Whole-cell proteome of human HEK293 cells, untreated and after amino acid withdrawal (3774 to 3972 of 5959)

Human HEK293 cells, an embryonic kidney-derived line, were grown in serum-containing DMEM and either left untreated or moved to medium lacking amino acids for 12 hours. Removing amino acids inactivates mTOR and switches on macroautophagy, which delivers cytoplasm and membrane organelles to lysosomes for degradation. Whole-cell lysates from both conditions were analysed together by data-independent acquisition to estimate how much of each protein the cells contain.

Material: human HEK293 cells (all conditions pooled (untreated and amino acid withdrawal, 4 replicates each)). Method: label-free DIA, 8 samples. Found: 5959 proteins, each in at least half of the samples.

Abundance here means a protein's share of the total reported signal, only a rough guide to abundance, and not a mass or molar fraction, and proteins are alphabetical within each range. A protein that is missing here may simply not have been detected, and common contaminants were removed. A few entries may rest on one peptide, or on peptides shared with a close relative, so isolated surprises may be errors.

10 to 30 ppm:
gene name,protein id,protein
AAGAB,Q6PD74,Alpha- and gamma-adaptin-binding protein p34
AAR2,Q9Y312,Protein AAR2 homolog
ACP2,P11117,Lysosomal acid phosphatase
ADAM10,O14672,Disintegrin and metalloproteinase domain-containing protein 10
ALG2,Q9H553,"Alpha-1,3/1,6-mannosyltransferase ALG2"
ALG5,Q9Y673,Dolichyl-phosphate beta-glucosyltransferase
ANKRD28,O15084,Serine/threonine-protein phosphatase 6 regulatory ankyrin repeat subunit A
APOOL,Q6UXV4,MICOS complex subunit MIC27
APP,P05067,Amyloid-beta precursor protein
ARID2,Q68CP9,AT-rich interactive domain-containing protein 2
ARPIN,Q7Z6K5,Arpin
ASB6,Q9NWX5,Ankyrin repeat and SOCS box protein 6
ATXN3,P54252,Ataxin-3
BAK1,Q16611,Bcl-2 homologous antagonist/killer
BMP2K,Q9NSY1,BMP-2-inducible protein kinase
BNIP1,Q12981,Vesicle transport protein SEC20
BNIP2,Q12982,BCL2/adenovirus E1B 19 kDa protein-interacting protein 2
BRAP,Q7Z569,BRCA1-associated protein
BRCC3,P46736,Lys-63-specific deubiquitinase BRCC36
BRD7,Q9NPI1,Bromodomain-containing protein 7
BUD23,O43709,18S rRNA (guanine-N(7))-methyltransferase
C19orf25,Q9UFG5,UPF0449 protein C19orf25
CCNA2,P20248,Cyclin-A2
CDYL,Q9Y232,Chromodomain Y-like protein
CELF2,O95319,CUGBP Elav-like family member 2
CEP131,Q9UPN4,Centrosomal protein of 131 kDa
CEP41,Q9BYV8,Centrosomal protein of 41 kDa
CGN,Q9P2M7,Cingulin
CHCHD7,Q9BUK0,Coiled-coil-helix-coiled-coil-helix domain-containing protein 7
CHMP4C,Q96CF2,Charged multivesicular body protein 4c
CLK2,P49760,Dual specificity protein kinase CLK2
CLPTM1L,Q96KA5,Lipid scramblase CLPTM1L
COG6,Q9Y2V7,Conserved oligomeric Golgi complex subunit 6
COL18A1,P39060,Collagen alpha-1(XVIII) chain
COMMD9,Q9P000,COMM domain-containing protein 9
CSRP1,P21291,Cysteine and glycine-rich protein 1
CTTNBP2NL,Q9P2B4,CTTNBP2 N-terminal-like protein
CXXC1,Q9P0U4,CXXC-type zinc finger protein 1
DDX55,Q8NHQ9,ATP-dependent RNA helicase DDX55
DHX34,Q14147,Probable ATP-dependent RNA helicase DHX34
DMXL2,Q8TDJ6,DmX-like protein 2
DTD1,Q8TEA8,D-aminoacyl-tRNA deacylase 1
DUS2,Q9NX74,tRNA-dihydrouridine(20) synthase [NAD(P)+]-like
DUSP11,O75319,RNA/RNP complex-1-interacting phosphatase
EBF3,Q9H4W6,Transcription factor COE3
EEFSEC,P57772,Selenocysteine-specific elongation factor
EIPR1,Q53HC9,EARP and GARP complex-interacting protein 1
ELMOD2,Q8IZ81,ELMO domain-containing protein 2
ELOA,Q14241,Elongin-A
ERCC4,Q92889,DNA repair endonuclease XPF
ESCO2,Q56NI9,N-acetyltransferase ESCO2
EXO1,Q9UQ84,Exonuclease 1
EXOC6,Q8TAG9,Exocyst complex component 6
FHL2,Q14192,Four and a half LIM domains protein 2
FPGT,O14772,Fucose-1-phosphate guanylyltransferase
GALE,Q14376,UDP-glucose 4-epimerase
GALNT7,Q86SF2,N-acetylgalactosaminyltransferase 7
GATC,O43716,"Glutamyl-tRNA(Gln) amidotransferase subunit C, mitochondrial"
GHITM,Q9H3K2,Growth hormone-inducible transmembrane protein
GRIPAP1,Q4V328,GRIP1-associated protein 1
GSTZ1,O43708,Maleylacetoacetate isomerase
GTPBP3,Q969Y2,"5-taurinomethyluridine-[tRNA] synthase subunit GTPB3, mitochondrial"
GTSE1,Q9NYZ3,G2 and S phase-expressed protein 1
HLA-A,P04439,"HLA class I histocompatibility antigen, A alpha chain"
HMOX1,P09601,Heme oxygenase 1
ICA1L,Q8NDH6,Islet cell autoantigen 1-like protein
INTS1,Q8N201,Integrator complex subunit 1
INTS6,Q9UL03,Integrator complex subunit 6
INTS8,Q75QN2,Integrator complex subunit 8
IQSEC1,Q6DN90,IQ motif and SEC7 domain-containing protein 1
JADE3,Q92613,Protein Jade-3
KIF14,Q15058,Kinesin-like protein KIF14
KIN,O60870,DNA/RNA-binding protein KIN17
KLF16,Q9BXK1,Krueppel-like factor 16
L1RE1,Q9UN81,LINE-1 retrotransposable element ORF1 protein
L3HYPDH,Q96EM0,Trans-3-hydroxy-L-proline dehydratase
L3MBTL3,Q96JM7,Lethal(3)malignant brain tumor-like protein 3
LENG8,Q96PV6,Leukocyte receptor cluster member 8
LGALS3,P17931,Galectin-3
LNPEP,Q9UIQ6,Leucyl-cystinyl aminopeptidase
LRRFIP2,Q9Y608,Leucine-rich repeat flightless-interacting protein 2
MAD1L1,Q9Y6D9,Mitotic spindle assembly checkpoint protein MAD1
MAN2A1,Q16706,Alpha-mannosidase 2
MAPRE2,Q15555,Microtubule-associated protein RP/EB family member 2
MBIP,Q9NS73,MAP3K12-binding inhibitory protein 1
MBOAT7,Q96N66,Membrane-bound acylglycerophosphatidylinositol O-acyltransferase MBOAT7
MCAM,P43121,Cell surface glycoprotein MUC18
MED10,Q9BTT4,Mediator of RNA polymerase II transcription subunit 10
MED15,Q96RN5,Mediator of RNA polymerase II transcription subunit 15
MED22,Q15528,Mediator of RNA polymerase II transcription subunit 22
MED30,Q96HR3,Mediator of RNA polymerase II transcription subunit 30
METTL5,Q9NRN9,rRNA N(6)-adenosine-methyltransferase METTL5
MEX3C,Q5U5Q3,RNA-binding E3 ubiquitin-protein ligase MEX3C
MGA,Q8IWI9,MAX gene-associated protein
MINDY3,Q9H8M7,Ubiquitin carboxyl-terminal hydrolase MINDY-3
MPDU1,O75352,Mannose-P-dolichol utilization defect 1 protein
MPP1,Q00013,55 kDa erythrocyte membrane protein
MPZL1,O95297,Myelin protein zero-like protein 1
MRPS21,P82921,Small ribosomal subunit protein bS21m
MT-ATP8,P03928,ATP synthase F(0) complex subunit 8
MTFP1,Q9UDX5,Mitochondrial fission process protein 1
MYCBP2,O75592,E3 ubiquitin-protein ligase MYCBP2
MYO1E,Q12965,Unconventional myosin-Ie
NCAM1,P13591,Neural cell adhesion molecule 1
NDUFA6,P56556,NADH dehydrogenase [ubiquinone] 1 alpha subcomplex subunit 6
NEDD1,Q8NHV4,Protein NEDD1
NFIA,Q12857,Nuclear factor 1 A-type
NKIRAS2,Q9NYR9,NF-kappa-B inhibitor-interacting Ras-like protein 2
NOPCHAP1,Q8N5I9,NOP protein chaperone 1
NSMCE4A,Q9NXX6,Non-structural maintenance of chromosomes element 4 homolog A
NT5DC3,Q86UY8,5'-nucleotidase domain-containing protein 3
NUDT19,A8MXV4,Acyl-coenzyme A diphosphatase NUDT19
OGDH,Q02218,2-oxoglutarate dehydrogenase complex component E1
PAPOLG,Q9BWT3,Poly(A) polymerase gamma
PARG,Q86W56,Poly(ADP-ribose) glycohydrolase
PDK3,Q15120,"[Pyruvate dehydrogenase (acetyl-transferring)] kinase isozyme 3, mitochondrial"
PEA15,Q15121,Astrocytic phosphoprotein PEA-15
PGM2L1,Q6PCE3,"Glucose 1,6-bisphosphate synthase"
PHF10,Q8WUB8,PHD finger protein 10
PINX1,Q96BK5,PIN2/TERF1-interacting telomerase inhibitor 1
PIP4K2A,P48426,Phosphatidylinositol 5-phosphate 4-kinase type-2 alpha
PITRM1,Q5JRX3,"Presequence protease, mitochondrial"
PPP1R14C,Q8TAE6,Protein phosphatase 1 regulatory subunit 14C
PPT2,Q9UMR5,Lysosomal thioesterase PPT2
PRORP,O15091,Mitochondrial ribonuclease P catalytic subunit
PTPN1,P18031,Tyrosine-protein phosphatase non-receptor type 1
PWWP2A,Q96N64,PWWP domain-containing protein 2A
RABGAP1,Q9Y3P9,Rab GTPase-activating protein 1
RAD51AP1,Q96B01,RAD51-associated protein 1
RAD54B,Q9Y620,DNA repair and recombination protein RAD54B
RALBP1,Q15311,RalA-binding protein 1
RANBP10,Q6VN20,Ran-binding protein 10
RANGRF,Q9HD47,Ran guanine nucleotide release factor
RBM15B,Q8NDT2,Putative RNA-binding protein 15B
RBSN,Q9H1K0,Rabenosyn-5
RELCH,Q9P260,RAB11-binding protein RELCH
RMND5A,Q9H871,E3 ubiquitin-protein transferase RMND5A
RNF113A,O15541,E3 ubiquitin-protein ligase RNF113A
RPAP2,Q8IXW5,Putative RNA polymerase II subunit B1 CTD phosphatase RPAP2
RPS6KA1,Q15418,Ribosomal protein S6 kinase alpha-1
RTF2,Q9BY42,Replication termination factor 2
S100A2,P29034,Protein S100-A2
SAMD1,Q6SPF0,Sterile alpha motif domain-containing protein 1
SATB2,Q9UPW6,DNA-binding protein SATB2
SCARB1,Q8WTV0,Scavenger receptor class B member 1
SCNM1,Q9BWG6,Sodium channel modifier 1
SCRN3,Q0VDG4,Secernin-3
SELENOF,O60613,Selenoprotein F
SGF29,Q96ES7,SAGA-associated factor 29
SLC25A1,P53007,"Tricarboxylate transport protein, mitochondrial"
SLC2A1,P11166,"Solute carrier family 2, facilitated glucose transporter member 1"
SLC35B2,Q8TB61,Adenosine 3'-phospho 5'-phosphosulfate transporter 1
SMG5,Q9UPR3,Nonsense-mediated mRNA decay factor SMG5
SMG8,Q8ND04,Nonsense-mediated mRNA decay factor SMG8
SPAST,Q9UBP0,Spastin
SPATS2L,Q9NUQ6,SPATS2-like protein
SPTLC2,O15270,Serine palmitoyltransferase 2
SRC,P12931,Proto-oncogene tyrosine-protein kinase Src
SRSF8,Q9BRL6,Serine/arginine-rich splicing factor 8
STK25,O00506,Serine/threonine-protein kinase 25
STK38,Q15208,Serine/threonine-protein kinase 38
STX6,O43752,Syntaxin-6
SVIL,O95425,Supervillin
SYNGR1,O43759,Synaptogyrin-1
TAF6,P49848,Transcription initiation factor TFIID subunit 6
TAF6L,Q9Y6J9,TAF6-like RNA polymerase II p300/CBP-associated factor-associated factor 65 kDa subunit 6L
TAOK1,Q7L7X3,Serine/threonine-protein kinase TAO1
TBC1D9B,Q66K14,TBC1 domain family member 9B
TCF20,Q9UGU0,Transcription factor 20
TERF2IP,Q9NYB0,Telomeric repeat-binding factor 2-interacting protein 1
THG1L,Q9NWX6,Probable tRNA(His) guanylyltransferase
TIMM10B,Q9Y5J6,Mitochondrial import inner membrane translocase subunit Tim10 B
TMOD1,P28289,Tropomodulin-1
TOM1,O60784,Target of Myb1 membrane trafficking protein
TOM1L1,O75674,TOM1-like protein 1
TOR1AIP2,Q8NFQ8,Torsin-1A-interacting protein 2
TRAPPC1,Q9Y5R8,Trafficking protein particle complex subunit 1
TRIM11,Q96F44,E3 ubiquitin-protein ligase TRIM11
TRNT1,Q96Q11,"CCA tRNA nucleotidyltransferase 1, mitochondrial"
TTF2,Q9UNY4,Transcription termination factor 2
TUBB3,Q13509,Tubulin beta-3 chain
TUBB4A,P04350,Tubulin beta-4A chain
UBL7,Q96S82,Ubiquitin-like protein 7
UCKL1,Q9NWZ5,Uridine-cytidine kinase-like 1
UQCR10,Q9UDW1,Cytochrome b-c1 complex subunit 9
USP25,Q9UHP3,Ubiquitin carboxyl-terminal hydrolase 25
VKORC1,Q9BQB6,Vitamin K epoxide reductase complex subunit 1
WDCP,Q9H6R7,WD repeat and coiled-coil-containing protein
WDFY1,Q8IWB7,WD repeat and FYVE domain-containing protein 1
WDR55,Q9H6Y2,WD repeat-containing protein 55
YIF1A,O95070,Protein YIF1A
ZBTB33,Q86T24,Transcriptional regulator Kaiso
ZC3H7B,Q9UGR2,Zinc finger CCCH domain-containing protein 7B
ZCCHC3,Q9NUD5,Zinc finger CCHC domain-containing protein 3
ZFP36L2,P47974,mRNA decay activator protein ZFP36L2
ZMYM3,Q14202,Zinc finger MYM-type protein 3
ZNF592,Q92610,Zinc finger protein 592
ZNF609,O15014,Zinc finger protein 609
ZNF768,Q9H5H4,Zinc finger protein 768